Brown adipose tissue metabolites after thoracic aortic constriction versus sham surgery in male mice (Mus musculus)

Thoracic aortic constriction narrows the aorta surgically, imposing pressure overload on the left ventricle and leading to cardiac hypertrophy and heart failure. Brown adipose tissue was taken two weeks after the operation from constricted and sham-operated adult male mice, and its cationic metabolites were measured by capillary electrophoresis time-of-flight mass spectrometry. The study asks whether brown fat metabolism, in particular choline handling, is altered during heart failure.

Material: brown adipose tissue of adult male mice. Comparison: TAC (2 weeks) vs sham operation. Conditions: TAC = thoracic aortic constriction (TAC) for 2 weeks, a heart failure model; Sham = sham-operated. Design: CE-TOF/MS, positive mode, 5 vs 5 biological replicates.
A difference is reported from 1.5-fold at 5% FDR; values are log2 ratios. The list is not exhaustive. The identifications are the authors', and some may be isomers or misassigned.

Of 75 compounds tested, none was higher and 2 lower in “TAC” than in “Sham”.

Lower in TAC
Hypotaurine: -1.9, 5/5 agree, q=0.01; Adenosine: -0.6, 5/5 agree, q=0.02.

Hypotaurine, the direct precursor of taurine, shows the clearest change, with adenosine moving more modestly. Changes in the choline metabolites emphasised by the study, such as choline, glycerophosphocholine and phosphorylcholine, do not reach significance in this comparison.